## PA4424 UPF0102 protein PA4424 in Pseudomonas aeruginosa

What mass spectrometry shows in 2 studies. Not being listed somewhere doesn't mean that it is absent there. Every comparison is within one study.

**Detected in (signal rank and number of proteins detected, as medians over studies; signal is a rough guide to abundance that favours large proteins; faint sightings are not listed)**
- cultured cells (Pseudomonas aeruginosa with Pseudomonas phage phiKZ) | #1900 of 2700 (1 study)

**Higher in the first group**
- oxaborole-resistant mutant 7 vs wild type [Pseudomonas aeruginosa cultured in LB medium to early stationary phase]: quantified only in Mutant 7 (n=4)
- oxaborole-resistant mutant 11 vs wild type [Pseudomonas aeruginosa cultured in LB medium to early stationary phase]: quantified only in Mutant 11 (n=4)